Trypanosoma cruzi C4B63_2g696 – 60S ribosomal protein L23

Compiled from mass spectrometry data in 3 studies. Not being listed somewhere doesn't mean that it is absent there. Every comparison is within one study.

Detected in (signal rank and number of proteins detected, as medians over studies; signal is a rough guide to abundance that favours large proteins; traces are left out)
- trypomastigotes | no. 110 of 2300 (1 study)

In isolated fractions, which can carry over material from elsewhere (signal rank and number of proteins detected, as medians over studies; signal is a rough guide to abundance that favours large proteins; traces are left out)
- cultured cells, soluble fraction | no. 360 of 2000 (1 study)

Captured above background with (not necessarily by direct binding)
- tag pull-downs from Trypanosoma cruzi Dm28c epimastigotes expressing GFP-tagged proteins | eIF4E3-GFP pull-down vs GFP alone, nutritional stress | quantified only in E3-GFP stress (n=3)